# Chlorocebus sabaeus FN1 (Fibronectin 1) [A0A0D9R9X4]

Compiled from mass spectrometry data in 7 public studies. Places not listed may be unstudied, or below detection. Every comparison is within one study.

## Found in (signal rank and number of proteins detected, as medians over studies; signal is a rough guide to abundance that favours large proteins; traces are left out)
COS-7 cells; #150 of 7900 (1 study)
Vero E6 cells; #430 of 5100 (2 studies, 40 to 810)
Vero E6 cells (Chlorocebus sabaeus with Severe acute respiratory syndrome coronavirus 2); #360 of 2900 (6 studies, 38 to 1200)

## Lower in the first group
Vero E6 African green monkey kidney cells; SARS-CoV-2 infection (24 h) vs mock: 2.3x (n=3)